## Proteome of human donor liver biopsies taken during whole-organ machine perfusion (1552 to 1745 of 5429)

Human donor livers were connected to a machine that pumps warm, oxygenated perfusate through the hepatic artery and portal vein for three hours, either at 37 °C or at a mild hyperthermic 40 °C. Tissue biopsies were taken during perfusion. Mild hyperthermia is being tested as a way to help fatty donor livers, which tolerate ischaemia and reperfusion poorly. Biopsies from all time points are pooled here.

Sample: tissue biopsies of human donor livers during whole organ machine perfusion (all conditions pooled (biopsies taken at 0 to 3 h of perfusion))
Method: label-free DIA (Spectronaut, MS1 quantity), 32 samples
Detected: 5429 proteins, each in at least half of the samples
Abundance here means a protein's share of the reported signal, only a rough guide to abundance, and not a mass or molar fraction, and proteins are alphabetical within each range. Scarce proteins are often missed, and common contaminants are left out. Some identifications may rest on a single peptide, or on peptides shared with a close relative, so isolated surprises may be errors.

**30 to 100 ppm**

| gene name | description |
| --- | --- |
| ABCB11 | Bile salt export pump |
| ABCC1 | Multidrug resistance-associated protein 1 |
| ABCE1 | ATP-binding cassette sub-family E member 1 |
| ABHD16A | Phosphatidylserine lipase ABHD16A |
| ABRACL | Costars family protein ABRACL |
| ACBD5 | Acyl-CoA-binding domain-containing protein 5 |
| ACSM3 | Acyl-coenzyme A synthetase ACSM3, mitochondrial |
| ADI1 | Acireductone dioxygenase |
| ADSL | Adenylosuccinate lyase |
| AGPS | Alkyldihydroxyacetonephosphate synthase, peroxisomal |
| AHCYL1 | S-adenosylhomocysteine hydrolase-like protein 1 |
| ALG5 | Dolichyl-phosphate beta-glucosyltransferase |
| AMPD2 | AMP deaminase 2 |
| ANKFY1 | Rabankyrin-5 |
| ANXA11 | Annexin A11 |
| APOA1 | Apolipoprotein A-I |
| ARFGEF2 | Brefeldin A-inhibited guanine nucleotide-exchange protein 2 |
| ARL1 | ADP-ribosylation factor-like protein 1 |
| ATPAF2 | ATP synthase mitochondrial F1 complex assembly factor 2 |
| BCL2L13 | Bcl-2-like protein 13 |
| C1QA | Complement C1q subcomponent subunit A |
| C2orf72 | Uncharacterized protein C2orf72 |
| CAB39 | Calcium-binding protein 39 |
| CAPNS1 | Calpain small subunit 1 |
| CARS1 | Cysteine--tRNA ligase, cytoplasmic |
| CCAR2 | Cell cycle and apoptosis regulator protein 2 |
| CCDC47 | PAT complex subunit CCDC47 |
| CDH2 | Cadherin-2 |
| CDK5RAP3 | CDK5 regulatory subunit-associated protein 3 |
| CIAO1 | Probable cytosolic iron-sulfur protein assembly protein CIAO1 |
| CLIP1 | CAP-Gly domain-containing linker protein 1 |
| CLMN | Calmin |
| COPS3 | COP9 signalosome complex subunit 3 |
| COPS6 | COP9 signalosome complex subunit 6 |
| COQ6 | Ubiquinone biosynthesis monooxygenase COQ6, mitochondrial |
| COQ8A | Atypical kinase COQ8A, mitochondrial |
| COX7C | Cytochrome c oxidase subunit 7C, mitochondrial |
| CPNE1 | Copine-1 |
| CPNE8 | Copine-8 |
| CRIP2 | Cysteine-rich protein 2 |
| CRK | Adapter molecule crk |
| CSDE1 | Cold shock domain-containing protein E1 |
| CTBP1 | C-terminal-binding protein 1 |
| CTNNA2 | Catenin alpha-2 |
| CUL1 | Cullin-1 |
| DDX17 | Probable ATP-dependent RNA helicase DDX17 |
| DERL1 | Derlin-1 |
| DRG1 | Developmentally-regulated GTP-binding protein 1 |
| DYNLL1 | Dynein light chain 1, cytoplasmic |
| DYNLL2 | Dynein light chain 2, cytoplasmic |
| EFHD2 | EF-hand domain-containing protein D2 |
| EFTUD2 | 116 kDa U5 small nuclear ribonucleoprotein component |
| EGFR | Epidermal growth factor receptor |
| EIF1 | Eukaryotic translation initiation factor 1 |
| EIF3H | Eukaryotic translation initiation factor 3 subunit H |
| EIF3K | Eukaryotic translation initiation factor 3 subunit K |
| EIF4G3 | Eukaryotic translation initiation factor 4 gamma 3 |
| ELOB | Elongin-B |
| ENDOD1 | Endonuclease domain-containing 1 protein |
| ENDOG | Endonuclease G, mitochondrial |
| ENPP1 | Ectonucleotide pyrophosphatase/phosphodiesterase family member 1 |
| ETF1 | Eukaryotic peptide chain release factor subunit 1 |
| ETFRF1 | Electron transfer flavoprotein regulatory factor 1 |
| FABP4 | Fatty acid-binding protein, adipocyte |
| FAM98A | Protein FAM98A |
| FCGRT | IgG receptor FcRn large subunit p51 |
| FGGY | FGGY carbohydrate kinase domain-containing protein |
| FLII | Protein flightless-1 homolog |
| FLOT1 | Flotillin-1 |
| FN1 | Fibronectin |
| FN3KRP | Ketosamine-3-kinase |
| GCN1 | Stalled ribosome sensor GCN1 |
| GFM1 | Elongation factor G, mitochondrial |
| GGACT | Gamma-glutamylaminecyclotransferase |
| GGT5 | Glutathione hydrolase 5 proenzyme |
| GHITM | Growth hormone-inducible transmembrane protein |
| GLS2 | Glutaminase liver isoform, mitochondrial |
| GMFB | Glia maturation factor beta |
| GNG12 | Guanine nucleotide-binding protein G(I)/G(S)/G(O) subunit gamma-12 |
| GNG5B/GNG5 | Guanine nucleotide-binding protein G(I)/G(S)/G(O) subunit gamma-5B |
| GPNMB | Transmembrane glycoprotein NMB |
| GPS1 | COP9 signalosome complex subunit 1 |
| GSTM1 | Glutathione S-transferase Mu 1 |
| GSTM3 | Glutathione S-transferase Mu 3 |
| GYG1 | Glycogenin-1 |
| H2AC21 | Histone H2A type 2-B |
| HABP2 | Factor VII-activating protease |
| HEXA | Beta-hexosaminidase subunit alpha |
| HNRNPH3 | Heterogeneous nuclear ribonucleoprotein H3 |
| HSPA13 | Heat shock 70 kDa protein 13 |
| HTT | Huntingtin |
| IDI1 | Isopentenyl-diphosphate Delta-isomerase 1 |
| IGA2 | Immunoglobulin alpha-2 heavy chain |
| IGHM | Immunoglobulin heavy constant mu |
| IGKC | Immunoglobulin kappa constant |
| IYD | Iodotyrosine deiodinase 1 |
| KHDRBS1 | KH domain-containing, RNA-binding, signal transduction-associated protein 1 |
| KPNA4 | Importin subunit alpha-3 |
| LCK | Tyrosine-protein kinase Lck |
| LIMS2 | LIM and senescent cell antigen-like-containing domain protein 2 |
| LIPA | Lysosomal acid lipase/cholesteryl ester hydrolase |
| LSM6 | U6 snRNA-associated Sm-like protein LSm6 |
| LXN | Latexin |
| M6PR | Cation-dependent mannose-6-phosphate receptor |
| MAN1A1 | Mannosyl-oligosaccharide 1,2-alpha-mannosidase IA |
| MAN2A1 | Alpha-mannosidase 2 |
| MEMO1 | Protein MEMO1 |
| MFAP4 | Microfibril-associated glycoprotein 4 |
| MIX23 | Protein MIX23 |
| MPO | Myeloperoxidase |
| MT-CYB | Cytochrome b |
| MTX2 | Metaxin-2 |
| NAT2 | Arylamine N-acetyltransferase 2 |
| NDUFA11 | NADH dehydrogenase [ubiquinone] 1 alpha subcomplex subunit 11 |
| NDUFS8 | NADH dehydrogenase [ubiquinone] iron-sulfur protein 8, mitochondrial |
| NECTIN2 | Nectin-2 |
| NFS1 | Cysteine desulfurase |
| NLRP13 | NACHT, LRR and PYD domains-containing protein 13 |
| OAT | Ornithine aminotransferase, mitochondrial |
| OSGEP | tRNA N6-adenosine threonylcarbamoyltransferase |
| PACSIN2 | Protein kinase C and casein kinase substrate in neurons protein 2 |
| PAK2 | Serine/threonine-protein kinase PAK 2 |
| PDLIM1 | PDZ and LIM domain protein 1 |
| PHKB | Phosphorylase b kinase regulatory subunit beta |
| PITRM1 | Presequence protease, mitochondrial |
| PLBD1 | Phospholipase B-like 1 |
| PLPBP | Pyridoxal phosphate homeostasis protein |
| PMVK | Phosphomevalonate kinase |
| PNKD | Probable thioesterase PNKD |
| POLDIP2 | Polymerase delta-interacting protein 2 |
| PPP1CA | Serine/threonine-protein phosphatase PP1-alpha catalytic subunit |
| PPP2R5D | Serine/threonine-protein phosphatase 2A 56 kDa regulatory subunit delta isoform |
| PRCP | Lysosomal Pro-X carboxypeptidase |
| PRKAB2 | 5'-AMP-activated protein kinase subunit beta-2 |
| PRMT5 | Protein arginine N-methyltransferase 5 |
| PRODH2 | Hydroxyproline dehydrogenase |
| RAB35 | Ras-related protein Rab-35 |
| RAB5B | Ras-related protein Rab-5B |
| RALA | Ras-related protein Ral-A |
| RAP2A | Ras-related protein Rap-2a |
| RAPGEF4 | Rap guanine nucleotide exchange factor 4 |
| RBM39 | RNA-binding protein 39 |
| RBM8A | RNA-binding protein 8A |
| RBMX | RNA-binding motif protein, X chromosome |
| RDH10 | Retinol dehydrogenase 10 |
| RHOG | Rho-related GTP-binding protein RhoG |
| RPS28 | Small ribosomal subunit protein eS28 |
| RRAGA | Ras-related GTP-binding protein A |
| SARNP | SAP domain-containing ribonucleoprotein |
| SBDS | Ribosome maturation protein SBDS |
| SCPEP1 | Retinoid-inducible serine carboxypeptidase |
| SCRN2 | Secernin-2 |
| SEC24A | Protein transport protein Sec24A |
| SEL1L | Protein sel-1 homolog 1 |
| SIRT5 | NAD-dependent protein deacylase sirtuin-5, mitochondrial |
| SLC22A9 | Organic anion transporter 7 |
| SLC35B1 | Solute carrier family 35 member B1 |
| SLC38A3 | Sodium-coupled neutral amino acid transporter 3 |
| SNRPD2 | Small nuclear ribonucleoprotein Sm D2 |
| SNTB2 | Beta-2-syntrophin |
| SNX1 | Sorting nexin-1 |
| SNX2 | Sorting nexin-2 |
| SREK1 | Splicing regulatory glutamine/lysine-rich protein 1 |
| SRM | Spermidine synthase |
| STARD3 | StAR-related lipid transfer protein 3 |
| SULT1B1 | Sulfotransferase 1B1 |
| SULT1E1 | Sulfotransferase 1E1 |
| SUOX | Sulfite oxidase, mitochondrial |
| SYNPO2 | Synaptopodin-2 |
| TBRG4 | FAST kinase domain-containing protein 4 |
| TBXAS1 | Thromboxane-A synthase |
| TFR2 | Transferrin receptor protein 2 |
| THNSL1 | Threonine synthase-like 1 |
| TIMM44 | Mitochondrial import inner membrane translocase subunit TIM44 |
| TJP2 | Tight junction protein 2 |
| TLCD4 | TLC domain-containing protein 4 |
| TMEM120A | Transmembrane protein 120A |
| TNPO1 | Transportin-1 |
| TOMM22 | Mitochondrial import receptor subunit TOM22 homolog |
| TSC2 | Tuberin |
| UAP1 | UDP-N-acetylhexosamine pyrophosphorylase |
| UBA6 | Ubiquitin-like modifier-activating enzyme 6 |
| UBXN4 | UBX domain-containing protein 4 |
| UPF1 | Regulator of nonsense transcripts 1 |
| USP9X | Ubiquitin carboxyl-terminal hydrolase 9X |
| VAMP3 | Vesicle-associated membrane protein 3 |
| VAMP8 | Vesicle-associated membrane protein 8 |
| VAPB | Vesicle-associated membrane protein-associated protein B/C |
| VASP | Vasodilator-stimulated phosphoprotein |
| VPS29 | Vacuolar protein sorting-associated protein 29 |
| VPS4B | Vacuolar protein sorting-associated protein 4B |
| XPO1 | Exportin-1 |
| YES1 | Tyrosine-protein kinase Yes |
| ZFYVE26 | Zinc finger FYVE domain-containing protein 26 |